## Danio rerio sh3gl1a (Endophilin-A)

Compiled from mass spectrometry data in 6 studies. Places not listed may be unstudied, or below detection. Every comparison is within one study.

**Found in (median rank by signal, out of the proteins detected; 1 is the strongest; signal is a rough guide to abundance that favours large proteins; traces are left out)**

* sperm | rank 1800 of 4700 (1 study)
* larval trunk | rank 2000 of 5700 (1 study)
* embryo | rank 2400 of 5700 (2 studies, 1000 to 3700)
* PAC2 cells | rank 4000 of 6400 (1 study)

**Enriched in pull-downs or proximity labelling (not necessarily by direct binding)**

* AHA-labeled (4 mM, 48 h) vs unlabeled control, in BONCAT (DBCO-agarose click) pull-downs from whole zebrafish larvae: 7.7× (n=3)